APZ42_013793 Nidogen-1, Daphnia magna [A0A0P4YNS9]

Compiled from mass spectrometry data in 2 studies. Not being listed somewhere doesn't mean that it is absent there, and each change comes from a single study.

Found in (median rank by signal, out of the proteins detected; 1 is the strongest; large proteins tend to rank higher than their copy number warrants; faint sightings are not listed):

• whole organism	#350 of 2300 (1 study)
• whole body	#720 of 4400 (1 study)
• gut	#2000 of 5000 (1 study)